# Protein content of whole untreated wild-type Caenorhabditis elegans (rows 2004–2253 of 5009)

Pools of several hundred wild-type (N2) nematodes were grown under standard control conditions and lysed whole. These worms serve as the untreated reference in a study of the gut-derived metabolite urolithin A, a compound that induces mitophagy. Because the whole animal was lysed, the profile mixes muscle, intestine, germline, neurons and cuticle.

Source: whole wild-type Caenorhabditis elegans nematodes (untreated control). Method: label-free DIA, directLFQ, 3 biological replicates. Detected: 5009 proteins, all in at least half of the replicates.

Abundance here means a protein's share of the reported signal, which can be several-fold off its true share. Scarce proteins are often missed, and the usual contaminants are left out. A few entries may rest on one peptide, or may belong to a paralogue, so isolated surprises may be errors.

2004. CELE_K05C4.5 – WD_REPEATS_REGION domain-containing protein [Q9XUU8]; 33 ppm
2005. dcaf-13 – DDB1- and CUL4-associated factor 13 [Q23494]; 33 ppm
2006. CELE_Y54G11A.3 – RNA helicase [Q9XVZ6]; 33 ppm
2007. marb-1 – Isochorismatase domain-containing protein 1 [Q20062]; 33 ppm
2008. zfr-1 – DZF domain-containing protein [E9RKC7]; 33 ppm
2009. par-6 – Partitioning defective protein 6 [Q9NAN2]; 33 ppm
2010. gsp-3/gsp-4 – Serine/threonine-protein phosphatase PP1-gamma [O02658]; 33 ppm
2011. rab-5 – small monomeric GTPase [P91857]; 33 ppm
2012. nduo-1 – NADH-ubiquinone oxidoreductase chain 1 [P24887]; 33 ppm
2013. mrps-6 – Small ribosomal subunit protein bS6m [O61791]; 33 ppm
2014. natc-2 – N-terminal methionine N(alpha)-acetyltransferase NatC [O16486]; 33 ppm
2015. npl-4.2 – Nuclear protein localization protein 4 homolog 2 [Q95QZ9]; 33 ppm
2016. ile-2 – L-type lectin-like domain-containing protein [Q22170]; 33 ppm
2017. sds-22 – Protein phosphatase 1 regulatory subunit SDS22 homolog [P45969]; 33 ppm
2018. pps-1 – Bifunctional 3'-phosphoadenosine 5'-phosphosulfate synthase pps-1 [A0A061AE05]; 33 ppm
2019. slc-25a21 – Mitochondrial 2-oxodicarboxylate carrier [O62347]; 33 ppm
2020. cyp-25a2 – Cytochrome P450 [Q27476]; 33 ppm
2021. cth-1 – cystathionine gamma-lyase [O45391]; 33 ppm
2022. srp-3 – Serine or cysteine protease inhibitor [G5ECY2]; 33 ppm
2023. CELE_T06A4.1 – Zinc carboxypeptidase A 1 [H2L0K5]; 33 ppm
2024. gst-28 – glutathione transferase [Q9NAB2]; 33 ppm
2025. snu-13 – Small nuclear ribonucleoprotein associated homolog 13 [Q21568]; 33 ppm
2026. cest-32 – Carboxylic ester hydrolase [Q95YC4]; 33 ppm
2027. K05C4.2 – Protein jagunal homolog [Q9XUU9]; 33 ppm
2028. ekl-6 – RTP1_C1 domain-containing protein [Q22528]; 32 ppm
2029. rfc-4 – Replication factor C subunit 4 [P53016]; 32 ppm
2030. col-149 – Nematode cuticle collagen N-terminal domain-containing protein [Q17417]; 32 ppm
2031. CELE_ZK121.2 – R3H domain-containing protein [Q9N4P3]; 32 ppm
2032. pmp-2 – Peroxisomal Membrane Protein related [Q18598]; 32 ppm
2033. exos-8 – Ribosomal RNA-processing protein 43 [Q95QG7]; 32 ppm
2034. ctg-2 – CRAL-TRIO domain-containing protein [Q22467]; 32 ppm
2035. mrpl-19 – Large ribosomal subunit protein bL19m [Q95Y83]; 32 ppm
2036. CELE_R04B5.5 – Sorbitol dehydrogenase [Q21702]; 32 ppm
2037. ttr-17 – Transthyretin-like family protein [Q9XWL1]; 32 ppm
2038. pcp-1 – Putative serine protease pcp-1 [P34610]; 32 ppm
2039. CELE_R74.8 – RING-type domain-containing protein [O45722]; 32 ppm
2040. ddx-46 – RNA helicase [Q965K2]; 32 ppm
2041. CELE_W10C8.5 – arginine kinase [O45011]; 32 ppm
2042. cpg-2 – Chondroitin proteoglycan-2 [P41996]; 32 ppm
2043. CELE_T12G3.4 – Strictosidine synthase conserved region domain-containing protein [Q22437]; 32 ppm
2044. praf-3 – PRA1 family protein [H2KZJ7]; 32 ppm
2045. tgt-1 – Queuine tRNA-ribosyltransferase catalytic subunit [Q23623]; 32 ppm
2046. CELE_Y38A10A.7 – N-alpha-acetyltransferase 40 [Q95X11]; 31 ppm
2047. inx-15 – Innexin [O61786]; 31 ppm
2048. pro-2 – Nucleolar complex protein 2 homolog [O17580]; 31 ppm
2049. rpb-7 – DNA-directed RNA polymerase II subunit RPB7 [Q9N3C9]; 31 ppm
2050. puf-11 – PUM-HD domain-containing protein [Q8IU00]; 31 ppm
2051. glna-1 – glutaminase [U4PRW7]; 31 ppm
2052. C16C10.8 – Uncharacterized protein C16C10.8 [Q09464]; 31 ppm
2053. cid-1 – 4Fe-4S ferredoxin-type domain-containing protein [Q09409]; 31 ppm
2054. aatf-1 – Protein BFR2 [Q9GUM5]; 31 ppm
2055. tnt-4 – Troponin T, skeletal muscle [K8ERV5]; 31 ppm
2056. nubp-1 – Cytosolic Fe-S cluster assembly factor NUBP1 homolog [Q93459]; 31 ppm
2057. perm-4 – PERMeable eggshell [O44144]; 31 ppm
2058. ZK512.7 – Uncharacterized protein ZK512.7 [P34645]; 31 ppm
2059. prp-4 – Pre-mRNA processing factor 4 (PRP4)-like domain-containing protein [Q93339]; 31 ppm
2060. fdps-1 – Farnesyl pyrophosphate synthase [O62336]; 31 ppm
2061. rbm-26 – C3H1-type domain-containing protein [A0A2K5ATS7]; 31 ppm
2062. aqp-7 – Aquaporin-9 [A0A6V7QYI0]; 31 ppm
2063. lars-2 – leucine--tRNA ligase [Q23511]; 31 ppm
2064. mct-2 – Major facilitator superfamily (MFS) profile domain-containing protein [Q9UAT3]; 31 ppm
2065. lin-40 – DIOX_N domain-containing protein [O61907]; 31 ppm
2066. ptc-1 – Protein patched homolog 1 [Q09614]; 31 ppm
2067. CELE_T20D3.6 – HIG1 domain-containing protein [O01257]; 31 ppm
2068. mrpl-35 – Large ribosomal subunit protein bL35m [Q21454]; 31 ppm
2069. cap-2 – F-actin-capping protein subunit beta [P34686]; 31 ppm
2070. CELE_F54D5.4 – DUF19 domain-containing protein [Q20770]; 31 ppm
2071. CELE_F42G10.1 – Peptidase_M13 domain-containing protein [Q09393]; 31 ppm
2072. lim-9 – Protein espinas [A0A0K3AQM0]; 31 ppm
2073. ttr-45 – Transthyretin-like family protein [Q2EEM8]; 31 ppm
2074. asna-1 – ATPase asna-1 [P30632]; 31 ppm
2075. atgp-1 – alpha-glucosidase [Q9XVU3]; 31 ppm
2076. mrps-33 – Small ribosomal subunit protein mS33 [Q19685]; 31 ppm
2077. CELE_F36A2.3 – Malate dehydrogenase [G5EDM5]; 30 ppm
2078. mev-1 – Succinate dehydrogenase cytochrome b560 subunit, mitochondrial [P41956]; 30 ppm
2079. CELE_H14E04.2 – Winged helix-turn-helix domain-containing protein [H2L0A6]; 30 ppm
2080. nrf-6 – Nose resistant to fluoxetine protein 6 [Q09225]; 30 ppm
2081. tag-96 – Galactokinase [O01969]; 30 ppm
2082. his-71/his-72 – Histone H3.3 type 1 [Q10453]; 30 ppm
2083. cdap-2 – SH3 domain-containing protein [Q6A573]; 30 ppm
2084. C47B2.9 – RNA-binding S4 domain-containing protein [Q9U3L4]; 30 ppm
2085. CELE_Y57A10A.27 – Armadillo repeat-containing protein 4 [Q9U210]; 30 ppm
2086. gld-2 – Poly(A) RNA polymerase gld-2 [O17087]; 30 ppm
2087. puf-3 – PUM-HD domain-containing protein [Q9U2G4]; 30 ppm
2088. mpst-6 – thiosulfate sulfurtransferase [G5ECA0]; 30 ppm
2089. ncs-2 – Neuronal calcium sensor 2 [P36609]; 30 ppm
2090. cpn-4 – Calponin-homology (CH) domain-containing protein [O44727]; 30 ppm
2091. cyn-13 – Peptidyl-prolyl cis-trans isomerase E [Q9U2S6]; 30 ppm
2092. rde-4 – DRBM domain-containing protein [G5EBF5]; 30 ppm
2093. CELE_D2092.4 – Thioredoxin domain-containing protein [P91194]; 30 ppm
2094. CELE_F53A2.3 – Phosphoprotein [O45548]; 30 ppm
2095. npp-2 – Nuclear pore complex protein Nup85 [Q22078]; 30 ppm
2096. tsp-8 – Tetraspanin [Q19983]; 30 ppm
2097. sars-2 – serine--tRNA ligase [G5EF77]; 30 ppm
2098. F56F10.1 – Putative serine protease F56F10.1 [P90893]; 30 ppm
2099. CELE_M60.4 – MARVEL domain-containing protein [H2KZR1]; 30 ppm
2100. dhs-11 – (3R)-3-hydroxyacyl-CoA dehydrogenase [A0A163UT65]; 30 ppm
2101. acl-3 – Tafazzin family protein [Q23598]; 30 ppm
2102. hex-1 – Beta-hexosaminidase A [Q22492]; 29 ppm
2103. CELE_D2030.3 – Fanconi anemia group I protein [P90790]; 29 ppm
2104. B0205.13 – NADH dehydrogenase [ubiquinone] 1 alpha subcomplex subunit 1 [Q336L1]; 29 ppm
2105. rab-18 – Ras-related protein Rab-18 [Q8MXS1]; 29 ppm
2106. CELE_R04F11.5 – Mitochondrial import inner membrane translocase subunit Tim29 [Q8WQD7]; 29 ppm
2107. CELE_F01F1.15 – DUF3456 domain-containing protein [Q95QN1]; 29 ppm
2108. C11D2.4 – Queuosine 5'-phosphate N-glycosylase/hydrolase [O45069]; 29 ppm
2109. elpc-3 – Elongator complex protein 3 [Q23651]; 29 ppm
2110. pipp-4p – Phosphatidylinositol-4,5-bisphosphate 4-phosphatase [Q9BL29]; 29 ppm
2111. tatn-1 – Tyrosine aminotransferase [Q93703]; 29 ppm
2112. dab-1 – PID domain-containing protein [A0A486WXX8]; 29 ppm
2113. erp-44.1 – Thioredoxin domain-containing protein [Q304D5]; 29 ppm
2114. kola-2 – EGF-like domain-containing protein [Q21850]; 29 ppm
2115. smap-1 – Arf-GAP domain-containing protein [O18181]; 29 ppm
2116. CELE_T01E8.1 – F-box domain-containing protein [G5EF30]; 29 ppm
2117. gln-2 – Probable glutamine synthetase [P34497]; 29 ppm
2118. exos-2 – Exosome complex component RRP4 homolog [Q95XD0]; 29 ppm
2119. F54A3.5 – MICOS complex subunit Mic10 [Q9N4K0]; 29 ppm
2120. perm-1 – Epimerase domain-containing protein [Q22090]; 29 ppm
2121. B0035.3 – Macro domain-containing protein [Q17432]; 29 ppm
2122. ncbp-2 – Nuclear cap-binding protein subunit 2 [Q93594]; 29 ppm
2123. clik-3 – CaLponIn-liKe proteins [O61848]; 29 ppm
2124. tag-131 – Neuferricin homolog [Q9XXA7]; 29 ppm
2125. CELE_F56F11.4 – AAA+ ATPase domain-containing protein [Q8MXF1]; 29 ppm
2126. C44E4.5 – NudC domain-containing protein 1 [A6PVA1]; 28 ppm
2127. ule-4 – UPF0375 protein ule-4 [O62053]; 28 ppm
2128. CELE_F26A3.4 – Protein-tyrosine-phosphatase [Q93592]; 28 ppm
2129. csn-4 – COP9 signalosome complex subunit 4 [Q9N359]; 28 ppm
2130. cpi-2 – Cystatin cpi-2 [G5ECM9]; 28 ppm
2131. CELE_F54C9.9 – Protein KRI1 homolog [Q20760]; 28 ppm
2132. ndua-5 – Probable NADH dehydrogenase [ubiquinone] 1 alpha subcomplex subunit 5 [Q18359]; 28 ppm
2133. mrps-17 – Small ribosomal subunit protein uS17m [Q11189]; 28 ppm
2134. sup-1 – Protein SUP-1 [Q9XWU2]; 28 ppm
2135. erp-44.2 – Endoplasmic reticulum resident protein 44.2 [Q17688]; 28 ppm
2136. ZC262.2 – Uncharacterized protein ZC262.2 [P34594]; 28 ppm
2137. cdc-73 – Cell division cycle protein 73 [Q9N5U5]; 28 ppm
2138. rpb-12 – DNA-directed RNA polymerases I, II, and III subunit RPABC4 [Q9U3I0]; 28 ppm
2139. hil-2 – Histone H1.2 [P15796]; 28 ppm
2140. klp-12 – Kinesin-like protein klp-12 [G5EGS3]; 28 ppm
2141. nol-16 – Nucleolar protein 16 [Q94402]; 28 ppm
2142. prp-31 – U4/U6 small nuclear ribonucleoprotein Prp31 [Q9N592]; 28 ppm
2143. gclm-1 – GCS light chain [A9CZN9]; 28 ppm
2144. rsu-1 – Ras suppressor protein 1 [Q09497]; 28 ppm
2145. mrrf-1 – Ribosome-recycling factor, mitochondrial [P91478]; 28 ppm
2146. ttr-51 – Transthyretin-like family protein [O62289]; 28 ppm
2147. CELE_ZC434.9 – ShKT domain-containing protein [G3MU29]; 28 ppm
2148. 2O16 – 2O16 [G5EC67]; 28 ppm
2149. CELE_F30F8.9 – Letm1 RBD domain-containing protein [Q8I4K3]; 28 ppm
2150. F42H10.3 – LIM and SH3 domain protein F42H10.3 [P34416]; 28 ppm
2151. spds-1 – PABS domain-containing protein [B4E3X6]; 28 ppm
2152. eif-2Bgamma – Translation initiation factor eIF2B subunit gamma [P80361]; 28 ppm
2153. rad-8 – Reticulon-4-interacting protein 1, mitochondrial [Q4W4Z2]; 28 ppm
2154. clh-1 – CBS domain-containing protein [A0A8D9MJW7]; 28 ppm
2155. acs-17 – long-chain-fatty-acid--CoA ligase [A0A4V0ING4]; 28 ppm
2156. crn-3 – Exosome complex component 10 homolog [G5EBX6]; 28 ppm
2157. exos-9 – Exosome complex component RRP45 [Q20128]; 28 ppm
2158. cup-2 – Derlin-1 [Q93561]; 28 ppm
2159. rab-35 – Ras-related protein Rab-35 [Q9U2C3]; 28 ppm
2160. mif-2 – MIF-like protein mif-2 [Q18785]; 28 ppm
2161. itsn-1 – Intersectin-1 [A0A0K3AS36]; 28 ppm
2162. pxn-1 – Peroxidasin homolog pxn-1 [Q1ENI8]; 27 ppm
2163. CELE_Y92H12BR.2 – Chromatin target of PRMT1 protein C-terminal domain-containing protein [Q9BPN9]; 27 ppm
2164. CELE_T04G9.4 – L-aminoadipate-semialdehyde dehydrogenase-phosphopantetheinyl transferase [Q22171]; 27 ppm
2165. C03F11.3 – Uncharacterized protein C03F11.3 [Q11124]; 27 ppm
2166. sacy-1 – RNA helicase [Q9N5K1]; 27 ppm
2167. inx-13 – Innexin [O44887]; 27 ppm
2168. snf-3 – Sodium- and chloride-dependent betaine transporter [G5EBN9]; 27 ppm
2169. hmt-1 – Heavy metal tolerance factor 1 [G5EFD4]; 27 ppm
2170. mcat-1 – [acyl-carrier-protein] S-malonyltransferase [Q8ITY6]; 27 ppm
2171. F38B2.4 – Adenylate kinase isoenzyme 1 [Q20140]; 27 ppm
2172. abhd-11.2 – sn-1-specific diacylglycerol lipase ABHD11 [O45707]; 27 ppm
2173. hum-4 – Myosin motor domain-containing protein [Q20456]; 27 ppm
2174. scm-1 – Secretory carrier-associated membrane protein [G5EED5]; 27 ppm
2175. msh-2 – DNA mismatch repair proteins mutS family domain-containing protein [Q9TXR4]; 27 ppm
2176. eif-1 – SUI1 domain-containing protein [Q967F1]; 27 ppm
2177. CELE_Y69A2AR.16 – Exportin-4 [Q95XI7]; 27 ppm
2178. F10B5.2 – Protein AAR2 homolog [Q09305]; 27 ppm
2179. dcn-1 – Defective in cullin neddylation protein 1 [Q9U3C8]; 27 ppm
2180. C05D2.8 – DUF3598 domain-containing protein [O45136]; 27 ppm
2181. aak-2 – 5'-AMP-activated protein kinase catalytic subunit alpha-2 [Q95ZQ4]; 27 ppm
2182. F40A3.3 – Phosphatidylethanolamine-binding protein homolog F40A3.3 [O16264]; 27 ppm
2183. frm-4 – FERM domain-containing protein [H2KYZ7]; 27 ppm
2184. npp-24 – Protein npp-24 [Q09372]; 27 ppm
2185. mop-25.1 – MO25 (MOuse embryo scaffolding Protein) homolog [Q21643]; 27 ppm
2186. CELE_Y62E10A.6 – NADPH:adrenodoxin oxidoreductase, mitochondrial [Q9U1X0]; 27 ppm
2187. eri-6 – Enhanced RNAI (RNA interference) [G5EDX2]; 27 ppm
2188. rpb-5 – DNA-directed RNA polymerases I, II, and III subunit RPABC1 [Q9N5K2]; 27 ppm
2189. mrpl-55 – 39S ribosomal protein L55, mitochondrial [Q9TYJ8]; 27 ppm
2190. fat-3 – Delta(6)-fatty-acid desaturase fat-3 [Q23221]; 27 ppm
2191. pole-3 – DNA polymerase epsilon subunit 3 [Q22798]; 27 ppm
2192. csn-5 – COP9 signalosome complex subunit 5 [P91001]; 27 ppm
2193. ZK1128.1 – Protein arginine methyltransferase NDUFAF7 homolog, mitochondrial [Q09644]; 27 ppm
2194. ptp-2 – Tyrosine-protein phosphatase non-receptor type ptp-2 [G5EC24]; 27 ppm
2195. smu-1 – Smu-1 suppressor of mec-8 and unc-52 protein [G5EEG7]; 27 ppm
2196. hacd-1 – 3-hydroxyacyl-CoA dehydrogenase [O44608]; 27 ppm
2197. fem-2 – Protein phosphatase fem-2 [P49594]; 27 ppm
2198. ddo-3 – D-aspartate oxidase 3 [O01739]; 27 ppm
2199. alg-2 – Protein argonaute-1 [O16720]; 27 ppm
2200. cec-5 – Chromo domain-containing protein [Q19973]; 26 ppm
2201. rsl-24D1 – Probable ribosome biogenesis protein RLP24 [Q17606]; 26 ppm
2202. lbp-7 – Fatty acid-binding protein homolog 7 [O02323]; 26 ppm
2203. CELE_F36D3.5 – BRCT domain-containing protein [O45463]; 26 ppm, seen in 2 of 3
2204. slc-36.2 – Amino acid transporter transmembrane domain-containing protein [G4SQY7]; 26 ppm
2205. nlp-31/nlp-29/nlp-28 – Neuropeptide-like protein 31 [O44662]; 26 ppm
2206. mrpl-23 – Large ribosomal subunit protein uL23m [Q9GYS9]; 26 ppm
2207. CELE_R07E3.1 – Pept_C1 domain-containing protein [Q21810]; 26 ppm
2208. coa-3 – Cytochrome c oxidase assembly factor 3 [Q20033]; 26 ppm
2209. CELE_K01A2.5 – AB hydrolase-1 domain-containing protein [Q9TZ58]; 26 ppm
2210. nol-10 – NUC153 domain-containing protein [Q19974]; 26 ppm
2211. suox-1 – sulfite oxidase [Q9XTQ8]; 26 ppm
2212. grd-14 – GRounDhog (Hedgehog-like family) [O02153]; 26 ppm
2213. C16A3.6 – Protein MAK16 homolog [Q18035]; 26 ppm
2214. agt-1 – Methylated-DNA--protein-cysteine methyltransferase [Q9U1Y0]; 26 ppm
2215. ent-2 – Equilibrative nucleoside transporter 3 [Q93871]; 26 ppm
2216. C26B9.5 – Serine protease K12H4.7 [Q18198]; 26 ppm
2217. CELE_Y106G6H.8 – Transmembrane protein 256 homolog [Q9U2Z9]; 26 ppm
2218. CELE_F18C12.3 – Serum response factor-binding protein 1 [G5EFM7]; 26 ppm
2219. kmo-1 – Kynurenine 3-monooxygenase [Q21795]; 26 ppm
2220. unc-25 – Glutamate decarboxylase 1 [G5EDB7]; 26 ppm
2221. F44B9.8 – Probable replication factor C subunit 5 [P34429]; 26 ppm
2222. CELE_E04F6.9 – Periplasmic protein [Q19064]; 26 ppm
2223. ubr-5 – E3 ubiquitin-protein ligase UBR5 [G5EDT9]; 26 ppm
2224. cbl-1 – plant cystathionine gamma-synthase [O02215]; 26 ppm
2225. xpo-3 – Exportin-T [W6RQY2]; 26 ppm
2226. ndx-7 – Putative nudix hydrolase 7 [P91148]; 26 ppm
2227. CELE_E02H9.3 – Peptidase M23 [H2KZK8]; 26 ppm
2228. CELE_T02H6.1 – WD_REPEATS_REGION domain-containing protein [A9D0C6]; 26 ppm
2229. ddx-23 – Probable ATP-dependent RNA helicase DDX23 [Q95QN2]; 26 ppm
2230. mogs-1 – Mannosyl-oligosaccharide glucosidase [Q19426]; 26 ppm
2231. CELE_K03B8.6 – Uncharacterized protein [Q21182]; 26 ppm
2232. vps-36 – Vacuolar protein-sorting-associated protein 36 [Q19519]; 26 ppm
2233. C56A3.5 – Leucine-rich repeat-containing protein [Q18877]; 25 ppm
2234. nhl-2 – B box-type domain-containing protein [Q19818]; 25 ppm
2235. 3E324 – WD repeat-containing protein 55 [G5EEZ4]; 25 ppm
2236. ent-1 – Equilibrative nucleoside transporter 1 [G5EDJ3]; 25 ppm
2237. CELE_F53F8.5 – SAM domain-containing protein [O62258]; 25 ppm
2238. nsph-3.1 – Nematode Specific Peptide family [Q9XW38]; 25 ppm
2239. maph-1.3 – Microtubule-associated protein futsch [Q18494]; 25 ppm
2240. mai-2 – ATPase inhibitor mai-2, mitochondrial [O44441]; 25 ppm
2241. C10G11.6 – Verprolin-like [E5QCF3]; 25 ppm, seen in 2 of 3
2242. C10C5.4 – N-acyl-aliphatic-L-amino acid amidohydrolase [Q17899]; 25 ppm
2243. mrpl-53 – Mitochondrial Ribosomal Protein, Large [Q7YX52]; 25 ppm
2244. ndg-4 – Nose resistant-to-fluoxetine protein N-terminal domain-containing protein [G5EF61]; 25 ppm
2245. ugt-41 – glucuronosyltransferase [O16922]; 25 ppm
2246. gln-5 – glutamine synthetase [Q9XVU2]; 25 ppm
2247. stim-1 – Stromal interaction molecule 1 [G5EF60]; 25 ppm
2248. CELE_F41D9.2 – DOMON domain-containing protein [A8WFM5]; 25 ppm
2249. CELE_K02B12.7 – ADP-ribosylation factor GTPase-activating protein 1 [P90904]; 25 ppm
2250. ctb-1 – Cytochrome b [P24890]; 25 ppm
2251. dhp-1 – Dihydropyrimidinase 1 [Q21773]; 25 ppm
2252. let-858 – Pre-mRNA-splicing factor CWC22 homolog [Q17336]; 25 ppm
2253. CELE_F10A3.17 – DUF38 domain-containing protein [A7LPJ5]; 25 ppm